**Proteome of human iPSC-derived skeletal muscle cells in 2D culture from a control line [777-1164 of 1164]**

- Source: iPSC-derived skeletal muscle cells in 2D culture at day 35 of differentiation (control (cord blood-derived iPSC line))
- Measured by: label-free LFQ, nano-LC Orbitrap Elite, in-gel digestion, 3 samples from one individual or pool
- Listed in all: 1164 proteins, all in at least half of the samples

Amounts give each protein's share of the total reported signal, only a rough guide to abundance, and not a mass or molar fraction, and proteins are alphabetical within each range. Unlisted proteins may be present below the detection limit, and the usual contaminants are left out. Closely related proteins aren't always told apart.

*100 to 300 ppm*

| gene name | protein name |
| --- | --- |
| ABCE1 | ATP-binding cassette sub-family E member 1 |
| ABHD10 | Palmitoyl-protein thioesterase ABHD10, mitochondrial |
| ACADM | Medium-chain specific acyl-CoA dehydrogenase, mitochondrial |
| ACAT2 | Acetyl-CoA acetyltransferase, cytosolic |
| ACBD3 | Golgi resident protein GCP60 |
| ADD1 | Alpha-adducin |
| ADD3 | Gamma-adducin |
| AGPS | Alkyldihydroxyacetonephosphate synthase, peroxisomal |
| ALDH1B1 | Aldehyde dehydrogenase X, mitochondrial |
| ANXA4 | Annexin A4 |
| AP1B1 | AP-1 complex subunit beta-1 |
| AP2A2 | AP-2 complex subunit alpha-2 |
| APRT | Adenine phosphoribosyltransferase |
| ARHGAP1 | Rho GTPase-activating protein 1 |
| ARL3 | ADP-ribosylation factor-like protein 3 |
| ARPC1B | Actin related protein 2/3 complex subunit 1B |
| ASS1 | Argininosuccinate synthase |
| ATL3 | Atlastin-3 |
| ATP2B1 | Plasma membrane calcium-transporting ATPase 1 |
| ATP6V1B2 | V-type proton ATPase subunit B, brain isoform |
| ATP6V1E1 | V-type proton ATPase subunit E 1 |
| BCLAF1 | Bcl-2-associated transcription factor 1 |
| BUB3 | Mitotic checkpoint protein BUB3 |
| CAD | Multifunctional protein CAD |
| CAP2 | Adenylyl cyclase-associated protein 2 |
| CAPN1 | Calpain-1 catalytic subunit |
| CAPN2 | Calpain-2 catalytic subunit |
| CAPRIN1 | Caprin-1 |
| CHD4 | Chromodomain-helicase-DNA-binding protein 4 |
| CNP | 2',3'-cyclic-nucleotide 3'-phosphodiesterase |
| COL5A2 | Collagen alpha-2(V) chain |
| CORO1C | Coronin-1C |
| CSNK2A1/CSNK2A3 | Casein kinase II subunit alpha |
| CYB5A | Cytochrome b5 |
| DAG1 | Dystroglycan 1 |
| DCTN2 | Dynactin subunit 2 |
| DCX | Neuronal migration protein doublecortin |
| DDX21 | Nucleolar RNA helicase 2 |
| DLAT | Dihydrolipoyllysine-residue acetyltransferase component of pyruvate dehydrogenase complex, mitochondrial |
| DNAJC13 | DnaJ homolog subfamily C member 13 |
| DNM2 | Dynamin-2 |
| DPYSL4 | Dihydropyrimidinase-related protein 4 |
| DYNC1LI1 | Cytoplasmic dynein 1 light intermediate chain 1 |
| EIF2S3/EIF2S3B | Eukaryotic translation initiation factor 2 subunit 3 |
| EIF3L | Eukaryotic translation initiation factor 3 subunit L |
| EIF4G1 | Eukaryotic translation initiation factor 4 gamma 1 |
| EIF4G2 | Eukaryotic translation initiation factor 4 gamma 2 |
| EIF5B | Eukaryotic translation initiation factor 5B |
| EIF6 | Eukaryotic translation initiation factor 6 |
| ELOC | Elongin-C |
| EPB41L2 | Band 4.1-like protein 2 |
| EPB41L3 | Band 4.1-like protein 3 |
| EPHX1 | Epoxide hydrolase 1 |
| ERGIC1 | Endoplasmic reticulum-Golgi intermediate compartment protein 1 |
| ESYT1 | Extended synaptotagmin-1 |
| EZR | Ezrin |
| FAM162A | Protein FAM162A |
| FAP | Prolyl endopeptidase FAP |
| FARSB | Phenylalanine--tRNA ligase beta subunit |
| FIS1 | Mitochondrial fission 1 protein |
| FKBP2 | Peptidyl-prolyl cis-trans isomerase FKBP2 |
| FLOT2 | Flotillin-2 |
| FMOD | Fibromodulin |
| G3BP1 | Ras GTPase-activating protein-binding protein 1 |
| GAA | Lysosomal alpha-glucosidase |
| GARS1 | Glycine--tRNA ligase |
| GART | Trifunctional purine biosynthetic protein adenosine-3 |
| GATD3 | Glutamine amidotransferase-like class 1 domain-containing protein 3, mitochondrial |
| GLB1 | Beta-galactosidase |
| GNA11 | Guanine nucleotide-binding protein subunit alpha-11 |
| GORASP2 | Golgi reassembly-stacking protein 2 |
| GPX8 | Probable glutathione peroxidase 8 |
| GRHPR | Glyoxylate reductase/hydroxypyruvate reductase |
| GSPT1/GSPT2 | Eukaryotic peptide chain release factor GTP-binding subunit ERF3A |
| GSTK1 | Glutathione S-transferase kappa 1 |
| HINT2 | Adenosine 5'-monophosphoramidase HINT2 |
| HNRNPUL1 | Heterogeneous nuclear ribonucleoprotein U-like protein 1 |
| HP1BP3 | Heterochromatin protein 1-binding protein 3 |
| HSD17B12 | Very-long-chain 3-oxoacyl-CoA reductase |
| IST1 | IST1 homolog |
| ITGA5 | Integrin alpha-5 |
| ITGAV | Integrin alpha-V |
| KPNA4 | Importin subunit alpha-3 |
| LAMA4 | Laminin subunit alpha-4 |
| LARS1 | Leucine--tRNA ligase, cytoplasmic |
| LASP1 | LIM and SH3 domain protein 1 |
| LOXL2 | Lysyl oxidase homolog 2 |
| LTBP1 | Latent-transforming growth factor beta-binding protein 1 |
| LUC7L2 | Putative RNA-binding protein Luc7-like 2 |
| MAGED2 | Melanoma-associated antigen D2 |
| MAP1A | Microtubule-associated protein 1A |
| MAP2K2 | Dual specificity mitogen-activated protein kinase kinase 2 |
| MAP4 | Microtubule-associated protein 4 |
| MTHFD1 | C-1-tetrahydrofolate synthase, cytoplasmic |
| MYH8 | Myosin-8 |
| MYO1C | Unconventional myosin-Ic |
| NME4 | Nucleoside diphosphate kinase, mitochondrial |
| NOP56 | Nucleolar protein 56 |
| NOP58 | Nucleolar protein 58 |
| NPTN | Neuroplastin |
| NUP155 | Nuclear pore complex protein Nup155 |
| NUP54 | Nucleoporin p54 |
| NUP93 | Nuclear pore complex protein Nup93 |
| OCIAD1 | OCIA domain-containing protein 1 |
| OPA1 | Dynamin-like GTPase OPA1, mitochondrial |
| PABPN1 | Polyadenylate-binding protein 2 |
| PARVA | Alpha-parvin |
| PCCA | Propionyl-CoA carboxylase alpha chain, mitochondrial |
| PCMT1 | Protein-L-isoaspartate(D-aspartate) O-methyltransferase |
| PCNA | Proliferating cell nuclear antigen |
| PELP1 | Proline-, glutamic acid- and leucine-rich protein 1 |
| PFKM | ATP-dependent 6-phosphofructokinase, muscle type |
| PGAM5 | Serine/threonine-protein phosphatase PGAM5, mitochondrial |
| PGLS | 6-phosphogluconolactonase |
| PGM1 | Phosphoglucomutase-1 |
| PLPP3 | Phospholipid phosphatase 3 |
| PLXDC2 | Plexin domain-containing protein 2 |
| POGLUT2 | Protein O-glucosyltransferase 2 |
| POGLUT3 | Protein O-glucosyltransferase 3 |
| PON2 | Serum paraoxonase/arylesterase 2 |
| POR | NADPH--cytochrome P450 reductase |
| PRKAR1A | cAMP-dependent protein kinase type I-alpha regulatory subunit |
| PSAT1 | Phosphoserine aminotransferase |
| PSIP1 | PC4 and SFRS1-interacting protein |
| PSMA2 | Proteasome subunit alpha type-2 |
| PSMD12 | 26S proteasome non-ATPase regulatory subunit 12 |
| PSMD4 | 26S proteasome non-ATPase regulatory subunit 4 |
| PTGIS | Prostacyclin synthase |
| PTRH2 | Peptidyl-tRNA hydrolase 2, mitochondrial |
| RBM14 | RNA-binding protein 14 |
| RBM39 | RNA-binding protein 39 |
| RDX | Radixin |
| RHEB | GTP-binding protein Rheb |
| RPA1 | Replication protein A 70 kDa DNA-binding subunit |
| RPA2 | Replication protein A 32 kDa subunit |
| SAFB | Scaffold attachment factor B1 |
| SAMM50 | Sorting and assembly machinery component 50 homolog |
| SCAMP2 | Secretory carrier-associated membrane protein 2 |
| SCAMP3 | Secretory carrier-associated membrane protein 3 |
| SEC24C | Protein transport protein Sec24C |
| SEC63 | Translocation protein SEC63 homolog |
| SEPTIN6 | Septin-6 |
| SF3A3 | Splicing factor 3A subunit 3 |
| SF3B1 | Splicing factor 3B subunit 1 |
| SF3B2 | Splicing factor 3B subunit 2 |
| SF3B4 | Splicing factor 3B subunit 4 |
| SKP1 | S-phase kinase-associated protein 1 |
| SLC25A11 | Mitochondrial 2-oxoglutarate/malate carrier protein |
| SLC25A13 | Electrogenic aspartate/glutamate antiporter SLC25A13, mitochondrial |
| SLC2A3/SLC2A14 | Solute carrier family 2, facilitated glucose transporter member 3 |
| SMC1A | Structural maintenance of chromosomes protein 1A |
| SNRNP200 | U5 small nuclear ribonucleoprotein 200 kDa helicase |
| SNRPA1 | U2 small nuclear ribonucleoprotein A' |
| SNX2 | Sorting nexin-2 |
| SRL | Sarcalumenin |
| SRP68 | Signal recognition particle subunit SRP68 |
| SRPRB | Signal recognition particle receptor subunit beta |
| STK26 | Serine/threonine-protein kinase 26 |
| STX7 | Syntaxin-7 |
| TAGLN2 | Transgelin-2 |
| TOP2B | DNA topoisomerase 2-beta |
| TPBG | Trophoblast glycoprotein |
| TPM3 | Tropomyosin 3 |
| TPP1 | Tripeptidyl-peptidase 1 |
| TPR | Nucleoprotein TPR |
| TTLL12 | Tubulin--tyrosine ligase-like protein 12 |
| UBA2 | SUMO-activating enzyme subunit 2 |
| UBE2L3/UBE2L5 | Ubiquitin-conjugating enzyme E2 L3 |
| UBE2N | Ubiquitin-conjugating enzyme E2 N |
| UGP2 | UTP--glucose-1-phosphate uridylyltransferase |
| USO1 | General vesicular transport factor p115 |
| VARS1 | Valine--tRNA ligase |
| VPS4A | Vacuolar protein sorting-associated protein 4A |
| VTA1 | Vacuolar protein sorting-associated protein VTA1 homolog |
| WDR18 | WD repeat-containing protein 18 |
| WLS | Protein wntless homolog |
| ZRANB2 | Zinc finger Ran-binding domain-containing protein 2 |

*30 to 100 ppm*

| gene | protein name |
| --- | --- |
| ABAT | 4-aminobutyrate aminotransferase, mitochondrial |
| ABCF1 | ATP-binding cassette sub-family F member 1 |
| ACO1 | Cytoplasmic aconitate hydratase |
| ACOT2/ACOT1 | Acyl-coenzyme A thioesterase 2, mitochondrial |
| ACOT7 | Cytosolic acyl coenzyme A thioester hydrolase |
| ACOT9 | Acyl-coenzyme A thioesterase 9, mitochondrial |
| ACOX1 | Peroxisomal acyl-coenzyme A oxidase 1 |
| ACSF2 | Medium-chain acyl-CoA ligase ACSF2, mitochondrial |
| ADAR | Double-stranded RNA-specific adenosine deaminase |
| AGRN | Agrin |
| AKR7A2 | Aflatoxin B1 aldehyde reductase member 2 |
| ALDH3A2 | Aldehyde dehydrogenase family 3 member A2 |
| ALDH4A1 | Delta-1-pyrroline-5-carboxylate dehydrogenase, mitochondrial |
| ANXA3 | Annexin A3 |
| AP1G1 | AP-1 complex subunit gamma-1 |
| APP | Amyloid-beta precursor protein |
| ARG2 | Arginase-2, mitochondrial |
| ARL8B | ADP-ribosylation factor-like protein 8B |
| ARMCX3 | Armadillo repeat-containing X-linked protein 3 |
| ARPC1A | Actin-related protein 2/3 complex subunit 1A |
| ASPH | Aspartyl/asparaginyl beta-hydroxylase |
| ATP1A3/ATP1A2 | Sodium/potassium-transporting ATPase subunit alpha-3 |
| ATXN10 | Ataxin-10 |
| B2M | Beta-2-microglobulin |
| BCAP31 | B-cell receptor-associated protein 31 |
| BMP1 | Bone morphogenetic protein 1 |
| CAVIN1 | Caveolae-associated protein 1 |
| CBR1 | Carbonyl reductase [NADPH] 1 |
| CDC37 | Hsp90 co-chaperone Cdc37 |
| CDC42 | Cell division control protein 42 homolog |
| CDH2 | Cadherin-2 |
| CDK5RAP3 | CDK5 regulatory subunit-associated protein 3 |
| CHMP4B | Charged multivesicular body protein 4b |
| CHMP6 | Charged multivesicular body protein 6 |
| CNDP2 | Cytosolic non-specific dipeptidase |
| COTL1 | Coactosin-like protein |
| CPSF7 | Cleavage and polyadenylation specificity factor subunit 7 |
| CRKL | Crk-like protein |
| CRYZ | Quinone oxidoreductase |
| CSPG4 | Chondroitin sulfate proteoglycan 4 |
| CTPS1 | CTP synthase 1 |
| DBNL | Drebrin-like protein |
| DCLK1 | Serine/threonine-protein kinase DCLK1 |
| DDX19A/DDX19B | ATP-dependent RNA helicase DDX19A |
| DNAJA2 | DnaJ homolog subfamily A member 2 |
| DNAJB1 | DnaJ homolog subfamily B member 1 |
| DNM1L | Dynamin-1-like protein |
| DPP3 | Dipeptidyl peptidase 3 |
| DYNC1LI2 | Cytoplasmic dynein 1 light intermediate chain 2 |
| DYNLRB1/DYNLRB2 | Dynein light chain roadblock-type 1 |
| EIF2A | Eukaryotic translation initiation factor 2A |
| EIF3G | Eukaryotic translation initiation factor 3 subunit G |
| EIF3H | Eukaryotic translation initiation factor 3 subunit H |
| EIF5 | Eukaryotic translation initiation factor 5 |
| EMC1 | ER membrane protein complex subunit 1 |
| EMC2 | ER membrane protein complex subunit 2 |
| EMD | Emerin |
| EPHA3/EPHA5 | Ephrin type-A receptor 3 |
| ETF1 | Eukaryotic peptide chain release factor subunit 1 |
| FAM114A1 | Protein NOXP20 |
| FAM98A | Protein FAM98A |
| FARP1 | FERM, ARHGEF and pleckstrin domain-containing protein 1 |
| FBLN1 | Fibulin-1 |
| FDFT1 | Squalene synthase |
| FMR1 | Fragile X messenger ribonucleoprotein 1 |
| G3BP2 | Ras GTPase-activating protein-binding protein 2 |
| GALNT2 | Polypeptide N-acetylgalactosaminyltransferase 2 |
| GBA1 | Lysosomal acid glucosylceramidase |
| GCN1 | Stalled ribosome sensor GCN1 |
| GLYR1 | Cytokine-like nuclear factor N-PAC |
| GMPS | GMP synthase [glutamine-hydrolyzing] |
| GNL1 | Guanine nucleotide-binding protein-like 1 |
| GNL3 | Guanine nucleotide-binding protein-like 3 |
| GOLGA2 | Golgin subfamily A member 2 |
| GOLIM4 | Golgi integral membrane protein 4 |
| GSTO1 | Glutathione S-transferase omega-1 |
| GXYLT1 | Glucoside xylosyltransferase 1 |
| H6PD | GDH/6PGL endoplasmic bifunctional protein |
| HEXB | Beta-hexosaminidase subunit beta |
| HIBADH | 3-hydroxyisobutyrate dehydrogenase, mitochondrial |
| HIBCH | 3-hydroxyisobutyryl-CoA hydrolase, mitochondrial |
| HMGA2 | High mobility group protein HMGI-C |
| HMGCS1 | Hydroxymethylglutaryl-CoA synthase, cytoplasmic |
| HUWE1 | E3 ubiquitin-protein ligase HUWE1 |
| ICAM1 | Intercellular adhesion molecule 1 |
| KIF5C/KIF5A | Kinesin heavy chain isoform 5C |
| KPNA1 | Importin subunit alpha-5 |
| KRT19 | Keratin, type I cytoskeletal 19 |
| KTN1 | Kinectin |
| LAMB2 | Laminin subunit beta-2 |
| LAP3 | Cytosol aminopeptidase |
| LBR | Delta(14)-sterol reductase LBR |
| LGALS3BP | Galectin-3-binding protein |
| LLGL1 | Lethal(2) giant larvae protein homolog 1 |
| LONP1 | Lon protease homolog, mitochondrial |
| LRRC47 | Leucine-rich repeat-containing protein 47 |
| LTA4H | Leukotriene A-4 hydrolase |
| MACF1 | Microtubule-actin cross-linking factor 1, isoforms 1/2/3/4/5 |
| MAP1S | Microtubule-associated protein 1S |
| MAP2 | Microtubule-associated protein 2 |
| MAP4K4/TNIK/MINK1 | Mitogen-activated protein kinase kinase kinase kinase 4 |
| MAPK1 | Mitogen-activated protein kinase 1 |
| MARS1 | Methionine--tRNA ligase, cytoplasmic |
| MCM2 | DNA replication licensing factor MCM2 |
| MCM3 | DNA replication licensing factor MCM3 |
| MCM7 | DNA replication licensing factor MCM7 |
| METAP2 | Methionine aminopeptidase 2 |
| MOV10 | Helicase MOV-10 |
| MPST | 3-mercaptopyruvate sulfurtransferase |
| MRPS22 | Small ribosomal subunit protein mS22 |
| MSH2 | DNA mismatch repair protein Msh2 |
| MSI1 | RNA-binding protein Musashi homolog 1 |
| MTX1 | Metaxin-1 |
| MYEF2 | Myelin expression factor 2 |
| NAGK | N-acetyl-D-glucosamine kinase |
| NAMPT | Nicotinamide phosphoribosyltransferase |
| NCKAP1 | Nck-associated protein 1 |
| NDUFA10 | NADH dehydrogenase [ubiquinone] 1 alpha subcomplex subunit 10, mitochondrial |
| NDUFAF3 | NADH dehydrogenase [ubiquinone] 1 alpha subcomplex assembly factor 3 |
| NDUFS2 | NADH dehydrogenase [ubiquinone] iron-sulfur protein 2, mitochondrial |
| NOP2 | 28S rRNA (cytosine(4447)-C(5))-methyltransferase |
| NRP2 | Neuropilin-2 |
| NSDHL | Sterol-4-alpha-carboxylate 3-dehydrogenase, decarboxylating |
| NSFL1C | NSFL1 cofactor p47 |
| NUP205 | Nuclear pore complex protein Nup205 |
| NUP214 | Nuclear pore complex protein Nup214 |
| NUP88 | Nuclear pore complex protein Nup88 |
| NXN | Nucleoredoxin |
| OSBP | Oxysterol-binding protein 1 |
| OXSR1 | Serine/threonine-protein kinase OSR1 |
| PAF1 | RNA polymerase II-associated factor 1 homolog |
| PAK2 | Serine/threonine-protein kinase PAK 2 |
| PALLD | Palladin |
| PBX1 | Pre-B-cell leukemia transcription factor 1 |
| PCCB | Propionyl-CoA carboxylase beta chain, mitochondrial |
| PCOLCE | Procollagen C-endopeptidase enhancer 1 |
| PDCD11 | Protein RRP5 homolog |
| PDLIM7 | PDZ and LIM domain protein 7 |
| PEA15 | Astrocytic phosphoprotein PEA-15 |
| PFKL | ATP-dependent 6-phosphofructokinase, liver type |
| PHF6 | PHD finger protein 6 |
| PLAA | Phospholipase A-2-activating protein |
| PMPCB | Mitochondrial-processing peptidase subunit beta |
| PRCP | Lysosomal Pro-X carboxypeptidase |
| PREP | Prolyl endopeptidase |
| PRKACA | cAMP-dependent protein kinase catalytic subunit alpha |
| PRKAR2A | cAMP-dependent protein kinase type II-alpha regulatory subunit |
| PRPF31 | U4/U6 small nuclear ribonucleoprotein Prp31 |
| PRPF38A | Pre-mRNA-splicing factor 38A |
| PRPF40A | Pre-mRNA-processing factor 40 homolog A |
| PSMB3 | Proteasome subunit beta type-3 |
| PSMD5 | 26S proteasome non-ATPase regulatory subunit 5 |
| PSME2 | Proteasome activator complex subunit 2 |
| PTGES2 | Prostaglandin E synthase 2 |
| PUF60 | Poly(U)-binding-splicing factor PUF60 |
| PURB | Transcriptional regulator protein Pur-beta |
| RAB14 | Ras-related protein Rab-14 |
| RAB32 | Ras-related protein Rab-32 |
| RAB5A | Ras-related protein Rab-5A |
| RAB5B | Ras-related protein Rab-5B |
| RAB8A | Ras-related protein Rab-8A |
| RAP2C | Ras-related protein Rap-2c |
| RBBP4 | Histone-binding protein RBBP4 |
| RFTN1 | Raftlin |
| RHOG | Rho-related GTP-binding protein RhoG |
| RO60 | RNA-binding protein RO60 |
| RPS6KA3 | Ribosomal protein S6 kinase alpha-3 |
| RSU1 | Ras suppressor protein 1 |
| SARNP | SAP domain-containing ribonucleoprotein |
| SARS2 | Serine--tRNA ligase, mitochondrial |
| SEPTIN3 | Neuronal-specific septin-3 |
| SEPTIN5 | Septin-5 |
| SERBP1 | SERPINE1 mRNA-binding protein 1 |
| SFXN3 | Sideroflexin-3 |
| SKIC8 | Superkiller complex protein 8 |
| SLC7A5 | Large neutral amino acids transporter small subunit 1 |
| SMARCA5 | SWI/SNF-related matrix-associated actin-dependent regulator of chromatin subfamily A member 5 |
| SMARCE1 | SWI/SNF-related matrix-associated actin-dependent regulator of chromatin subfamily E member 1 |
| SNX17 | Sorting nexin-17 |
| SRM | Spermidine synthase |
| SRRM1 | Serine/arginine repetitive matrix protein 1 |
| SRRT | Serrate RNA effector molecule homolog |
| STAT3 | Signal transducer and activator of transcription 3 |
| STXBP1 | Syntaxin-binding protein 1 |
| STXBP3 | Syntaxin-binding protein 3 |
| SUPT5H | Transcription elongation factor SPT5 |
| SURF4 | Surfeit locus protein 4 |
| TGM2 | Protein-glutamine gamma-glutamyltransferase 2 |
| TIMM50 | Mitochondrial import inner membrane translocase subunit TIM50 |
| TNPO3 | Transportin-3 |
| TOMM22 | Mitochondrial import receptor subunit TOM22 homolog |
| TOR1AIP1 | Torsin-1A-interacting protein 1 |
| TP53BP1 | TP53-binding protein 1 |
| TP53I3 | Quinone oxidoreductase PIG3 |
| TPD52L2 | Tumor protein D54 |
| TSN | Translin |
| UBE2I | SUMO-conjugating enzyme UBC9 |
| UBR4 | E3 ubiquitin-protein ligase UBR4 |
| UPF1 | Regulator of nonsense transcripts 1 |
| USP9X | Ubiquitin carboxyl-terminal hydrolase 9X |
| VPS26A | Vacuolar protein sorting-associated protein 26A |
| WARS1 | Tryptophan--tRNA ligase, cytoplasmic |
| WDFY1 | WD repeat and FYVE domain-containing protein 1 |
| XPNPEP1 | Xaa-Pro aminopeptidase 1 |

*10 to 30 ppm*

| gene | description |
| --- | --- |
| LAMA5 | Laminin subunit alpha-5 |
| MSH6 | DNA mismatch repair protein Msh6 |
| MTHFD1L | Monofunctional C1-tetrahydrofolate synthase, mitochondrial |
| NT5E | 5'-nucleotidase |
| PPAT | Amidophosphoribosyltransferase |
| RPRD1B | Regulation of nuclear pre-mRNA domain-containing protein 1B |
| TKFC | Triokinase/FMN cyclase |